# Act57B (Actin-57B), Drosophila melanogaster

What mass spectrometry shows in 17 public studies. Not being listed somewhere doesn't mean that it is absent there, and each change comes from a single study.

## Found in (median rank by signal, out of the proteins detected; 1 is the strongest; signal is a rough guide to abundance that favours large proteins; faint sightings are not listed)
* larva  #4 of 5100 (2 studies, 1 to 6)
* prepupa  #7 of 6900 (1 study)
* female reproductive tract  #6 of 1700 (1 study)
* head  #42 of 4600 (4 studies, 1 to 120)
* whole body  #49 of 4900 (2 studies, 41 to 57)
* midgut  #40 of 1400 (3 studies, 7 to 170)
* flight muscle  #86 of 2200 (1 study)
* testis  #160 of 5700 (1 study)
* male accessory gland  #130 of 1500 (1 study)
* preblastoderm embryo extract  #250 of 2500 (1 study)
* trachea  #140 of 700 (1 study)

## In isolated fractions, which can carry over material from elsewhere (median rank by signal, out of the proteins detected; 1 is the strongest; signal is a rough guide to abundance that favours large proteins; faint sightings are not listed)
* embryo, nucleus  #88 of 3600 (1 study)
* brain, mitochondria  #120 of 2000 (1 study)
* embryo, nuclear matrix  #210 of 1300 (1 study)